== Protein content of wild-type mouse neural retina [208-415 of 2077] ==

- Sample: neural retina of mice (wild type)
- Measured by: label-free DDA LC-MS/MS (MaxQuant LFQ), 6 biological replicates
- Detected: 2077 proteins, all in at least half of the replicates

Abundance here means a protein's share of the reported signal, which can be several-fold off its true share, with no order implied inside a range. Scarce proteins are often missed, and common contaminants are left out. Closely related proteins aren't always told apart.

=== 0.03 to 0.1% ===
symbol	description
Aars1	Alanine--tRNA ligase, cytoplasmic
Abca4	Retinal-specific phospholipid-transporting ATPase ABCA4
Acat1	Acetyl-CoA acetyltransferase, mitochondrial
Acsl6	Long-chain-fatty-acid--CoA ligase 6
Actn4	Alpha-actinin-4
Add1	Alpha-adducin
Agpat3	1-acyl-sn-glycerol-3-phosphate acyltransferase gamma
Aldh1a1	Aldehyde dehydrogenase 1A1
Alyref	THO complex subunit 4
Amph	Amphiphysin
Ank2	Ankyrin-2
Anxa5	Annexin A5
Ap2a1	AP-2 complex subunit alpha-1
Ap2a2	AP-2 complex subunit alpha-2
Ap2b1	AP-2 complex subunit beta
Ap2m1	AP-2 complex subunit mu
Arf1/Arf3	ADP-ribosylation factor 1
Arl3	ADP-ribosylation factor-like protein 3
Atp2a2	Sarcoplasmic/endoplasmic reticulum calcium ATPase 2
Atp5me	ATP synthase F(0) complex subunit e, mitochondrial
Atp5mf	ATP synthase F(0) complex subunit f, mitochondrial
Atp5pf	ATP synthase peripheral stalk subunit F6, mitochondrial
Atp6v0d1	V-type proton ATPase subunit d 1
Atp6v1h	V-type proton ATPase subunit H
Bin1	Myc box-dependent-interacting protein 1
Cadm2	Cell adhesion molecule 2
Calb2	Calretinin
Camk2b	Calcium/calmodulin-dependent protein kinase type II subunit beta
Camk2d	Calcium/calmodulin-dependent protein kinase type II subunit delta
Cand1	Cullin-associated NEDD8-dissociated protein 1
Cbr1	Carbonyl reductase [NADPH] 1
Cbx3	Chromobox protein homolog 3
Cct4	T-complex protein 1 subunit delta
Cct5	T-complex protein 1 subunit epsilon
Cct6a	T-complex protein 1 subunit zeta
Cct7	T-complex protein 1 subunit eta
Cisd1	CDGSH iron-sulfur domain-containing protein 1
Ckap4	Cytoskeleton-associated protein 4
Clta	Clathrin light chain A
Cndp2	Cytosolic non-specific dipeptidase
Cotl1	Coactosin-like protein
Cox6b1	Cytochrome c oxidase subunit 6B1
Cplx3	Complexin-3
Ctbp2	C-terminal-binding protein 2
Cyc1	Cytochrome c1, heme protein, mitochondrial
Cycs	Cytochrome c, somatic
Dars1	Aspartate--tRNA ligase, cytoplasmic
Dbi	Acyl-CoA-binding protein
Dctn2	Dynactin subunit 2
Ddah1	N(G),N(G)-dimethylarginine dimethylaminohydrolase 1
Ddah2	Putative hydrolase DDAH2
Ddx1	ATP-dependent RNA helicase DDX1
Ddx17	Probable ATP-dependent RNA helicase DDX17
Dlat	Dihydrolipoyllysine-residue acetyltransferase component of pyruvate dehydrogenase complex, mitochondrial
Dnajc5	DnaJ homolog subfamily C member 5
Dpysl5	Dihydropyrimidinase-related protein 5
Dstn	Destrin
Dynll2	Dynein light chain 2, cytoplasmic
Eef1g	Elongation factor 1-gamma
Elavl1	ELAV-like protein 1
Epb41	Protein 4.1
Epb41l3	Band 4.1-like protein 3
Erh	Enhancer of rudimentary homolog
Ewsr1	RNA-binding protein EWS
Fkbp4	Peptidyl-prolyl cis-trans isomerase FKBP4
Fscn1	Fascin
Ganab	Neutral alpha-glucosidase AB
Gdi2	Rab GDP dissociation inhibitor beta
Gfap	Glial fibrillary acidic protein
Gls	Glutaminase kidney isoform, mitochondrial
Glud1	Glutamate dehydrogenase 1, mitochondrial
Gnai2	Guanine nucleotide-binding protein G(i) subunit alpha-2
Gnb2	Guanine nucleotide-binding protein G(I)/G(S)/G(T) subunit beta-2
Gnb5	Guanine nucleotide-binding protein subunit beta-5
Gstp1	Glutathione S-transferase P 1
Gucy2e	Retinal guanylyl cyclase 1
H2bu2/H2bc26	H2B.U histone 2
Hint1	Adenosine 5'-monophosphoramidase HINT1
Hk2	Hexokinase-2
Hmga1	High mobility group protein HMG-I/HMG-Y
Hmgb3	High mobility group protein B3
Hnrnpa0	Heterogeneous nuclear ribonucleoprotein A0
Hnrnpab	Heterogeneous nuclear ribonucleoprotein A/B
Hnrnpf	Heterogeneous nuclear ribonucleoprotein F
Hnrnpul2	Heterogeneous nuclear ribonucleoprotein U-like protein 2
Hprt1	Hypoxanthine-guanine phosphoribosyltransferase
Idh1	Isocitrate dehydrogenase [NADP] cytoplasmic
Idh3g	Isocitrate dehydrogenase [NAD] subunit gamma 1, mitochondrial
Ilf3	Interleukin enhancer-binding factor 3
Impa1	Inositol monophosphatase 1
Khsrp	Far upstream element-binding protein 2
Kiaa0513	Uncharacterized protein KIAA0513
Lmnb2	Lamin-B2
Lsamp	Limbic system-associated membrane protein
Macroh2a1	Core histone macro-H2A.1
Macroh2a2	Core histone macro-H2A.2
Map2	Microtubule-associated protein 2
Map6	Microtubule-associated protein 6
Mapt	Microtubule-associated protein tau
Marcks	Myristoylated alanine-rich C-kinase substrate
Mpp2	MAGUK p55 subfamily member 2
Msn	Moesin
Mtco2	Cytochrome c oxidase subunit 2
Myh10	Myosin-10
Napb	Beta-soluble NSF attachment protein
Ndrg2	Protein NDRG2
Ndufa4	Cytochrome c oxidase subunit NDUFA4
Ndufv1	NADH dehydrogenase [ubiquinone] flavoprotein 1, mitochondrial
Nme1	Nucleoside diphosphate kinase A
Npm1	Nucleophosmin
Nptn	Neuroplastin
Ogdh	2-oxoglutarate dehydrogenase complex component E1
Oxct1	Succinyl-CoA:3-ketoacid coenzyme A transferase 1, mitochondrial
Pa2g4	Proliferation-associated protein 2G4
Pabpc1	Polyadenylate-binding protein 1
Pcbp1	Poly(rC)-binding protein 1
Pdha1	Pyruvate dehydrogenase E1 component subunit alpha, somatic form, mitochondrial
Pdhb	Pyruvate dehydrogenase E1 component subunit beta, mitochondrial
Pfkm	ATP-dependent 6-phosphofructokinase, muscle type
Phb1	Prohibitin 1
Phb2	Prohibitin-2
Ppp2ca	Serine/threonine-protein phosphatase 2A catalytic subunit alpha isoform
Prdx5	Peroxiredoxin-5, mitochondrial
Prep	Prolyl endopeptidase
Prkar2a	cAMP-dependent protein kinase type II-alpha regulatory subunit
Prpf19	Pre-mRNA-processing factor 19
Ptges3	Prostaglandin E synthase 3
Ptms	Parathymosin
Pura	Transcriptional activator protein Pur-alpha
Purb	Transcriptional regulator protein Pur-beta
Pygb	Glycogen phosphorylase, brain form
Pygm	Glycogen phosphorylase, muscle form
Qdpr	Dihydropteridine reductase
Rab14	Ras-related protein Rab-14
Rab1a	Ras-related protein Rab-1A
Rab6b	Ras-related protein Rab-6B
Rack1	Small ribosomal subunit protein RACK1
Rbbp4	Histone-binding protein RBBP4
Rbm14	RNA-binding protein 14
Rdh12	Retinol dehydrogenase 12
Rgs9	Regulator of G-protein signaling 9
Rph3a	Rabphilin-3A
Rpl12	Large ribosomal subunit protein uL11
Rplp0	Large ribosomal subunit protein uL10
Rps19	Small ribosomal subunit protein eS19
Rps3	Small ribosomal subunit protein uS3
Rps4x	Small ribosomal subunit protein eS4
Rpsa	Small ribosomal subunit protein uS2
Rtcb	RNA-splicing ligase RtcB homolog
Scrn1	Secernin-1
Septin7	Septin-7
Sh3gl2	Endophilin-A1
Slc1a3	Excitatory amino acid transporter 1
Slc25a11	Mitochondrial 2-oxoglutarate/malate carrier protein
Slc25a12	Electrogenic aspartate/glutamate antiporter SLC25A12, mitochondrial
Slc2a1	Solute carrier family 2, facilitated glucose transporter member 1
Slc32a1	Vesicular inhibitory amino acid transporter
Slc3a2	Amino acid transporter heavy chain SLC3A2
Slc6a1	Sodium- and chloride-dependent GABA transporter 1
Slc6a11	Sodium- and chloride-dependent GABA transporter 3
Slmap	Sarcolemmal membrane-associated protein
Snap91	Clathrin coat assembly protein AP180
Snrpd2	Small nuclear ribonucleoprotein Sm D2
Sod1	Superoxide dismutase [Cu-Zn]
Sod2	Superoxide dismutase [Mn], mitochondrial
Srsf2	Serine/arginine-rich splicing factor 2
Srsf3	Serine/arginine-rich splicing factor 3
Srsf7	Serine/arginine-rich splicing factor 7
St13	Hsc70-interacting protein
Stip1	Stress-induced-phosphoprotein 1
Stx3	Syntaxin-3
Sucla2	Succinate--CoA ligase [ADP-forming] subunit beta, mitochondrial
Sv2a	Synaptic vesicle glycoprotein 2A
Syncrip	Heterogeneous nuclear ribonucleoprotein Q
Synj1	Synaptojanin-1
Syp	Synaptophysin
Tardbp	TAR DNA-binding protein 43
Tcp1	T-complex protein 1 subunit alpha
Tma7	Translation machinery-associated protein 7
Tmpo	Lamina-associated polypeptide 2, isoforms beta/delta/epsilon/gamma
Trim28	Transcription intermediary factor 1-beta
Tuba1b	Tubulin alpha-1B chain
Tubb3	Tubulin beta-3 chain
Tufm	Elongation factor Tu, mitochondrial
Unc119	Protein unc-119 homolog A
Vapa	Vesicle-associated membrane protein-associated protein A
Vat1l	Synaptic vesicle membrane protein VAT-1 homolog-like
Vdac3	Non-selective voltage-gated ion channel VDAC3
Ywhah	14-3-3 protein eta

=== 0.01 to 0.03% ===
gene	name
Actr1a	Alpha-centractin
Atp6v1c1	V-type proton ATPase subunit C 1
Ctsd	Cathepsin D
Ddb1	DNA damage-binding protein 1
Dync1li1	Cytoplasmic dynein 1 light intermediate chain 1
Esd	S-formylglutathione hydrolase
Ilf2	Interleukin enhancer-binding factor 2
Impg1	Interphotoreceptor matrix proteoglycan 1
Lta4h	Leukotriene A-4 hydrolase
Mecp2	Methyl-CpG-binding protein 2
Pals2	Protein PALS2
Pcp2	Purkinje cell protein 2
Pde6g	Retinal rod rhodopsin-sensitive cGMP 3',5'-cyclic phosphodiesterase subunit gamma
Pdxp	Chronophin
Psma7	Proteasome subunit alpha type-7
Rab7a	Ras-related protein Rab-7a
Raly	RNA-binding protein Raly
Srsf4	Serine/arginine-rich splicing factor 4
Ybx3	Y-box-binding protein 3